# Canis lupus NADH:ubiquinone oxidoreductase core subunit S1 (NDUFS1) [E2R4F8]

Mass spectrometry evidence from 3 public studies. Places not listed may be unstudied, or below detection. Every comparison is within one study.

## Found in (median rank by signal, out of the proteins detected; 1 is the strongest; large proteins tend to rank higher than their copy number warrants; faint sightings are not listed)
mammary tumor: #540 of 2000 (1 study)
endothelial colony-forming cells: #1900 of 7200 (1 study)

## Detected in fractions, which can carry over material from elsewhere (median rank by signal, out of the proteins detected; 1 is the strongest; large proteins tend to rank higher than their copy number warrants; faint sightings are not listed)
distal colon, mucus: #370 of 3600 (1 study)
cecum, mucus: #340 of 2700 (1 study)
duodenum, mucus: #420 of 3300 (1 study)
proximal colon, mucus: #420 of 3200 (1 study)
jejunum, mucus: #460 of 3500 (1 study)
ileum, mucus: #490 of 3100 (1 study)